PET112 (Glutamyl-tRNA(Gln) amidotransferase subunit B, mitochondrial), Saccharomyces cerevisiae

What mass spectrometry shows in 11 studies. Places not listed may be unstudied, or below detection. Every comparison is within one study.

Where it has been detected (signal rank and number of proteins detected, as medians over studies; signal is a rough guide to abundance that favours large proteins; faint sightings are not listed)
cultured cells [no. 2600 of 4100 (8 studies, middle half 2400 to 2800)]

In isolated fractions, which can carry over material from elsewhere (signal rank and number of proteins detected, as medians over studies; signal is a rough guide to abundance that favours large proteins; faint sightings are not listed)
cultured cells, mitochondria [no. 470 of 2000 (2 studies, 230 to 700)]

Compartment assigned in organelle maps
cytosol (UniProt gives mitochondrion) [yeast cells]

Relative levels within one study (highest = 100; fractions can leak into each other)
fractions of cultured cells: 3,000 g pellet 100, 1,000 g pellet 67, 6,000 g pellet 25, 24,000 g pellet 13, down to cytosol 8

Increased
wild-type Saccharomyces cerevisiae cells grown in SCD medium | tunicamycin (4 h) vs untreated | 1.9× (n=4)
wild-type Saccharomyces cerevisiae cells grown in SCD medium | rpn4 deletion vs wild type, both untreated | 1.8× (n=4)

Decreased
Saccharomyces cerevisiae chemostat cultures at dilution rate 0.2 per hour | nitrogen limitation (C/N 50) vs carbon limitation | 1.5× (n=2)
Saccharomyces cerevisiae cells | 2 h recovery vs YPE growth, wild type | 1.6× (n=3)